ABAT (4-aminobutyrate aminotransferase, mitochondrial) in Felis catus

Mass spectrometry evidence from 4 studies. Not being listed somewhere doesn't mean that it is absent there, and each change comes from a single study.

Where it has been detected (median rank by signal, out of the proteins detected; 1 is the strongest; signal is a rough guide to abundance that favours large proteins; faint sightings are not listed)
• renal cortex	rank 42 of 2600 (1 study)
• renal medulla	rank 51 of 2400 (1 study)
• brain	rank 180 of 1300 (1 study)
• connective tissue	rank 780 of 1800 (1 study)
• oocytes	rank 1400 of 3200 (1 study)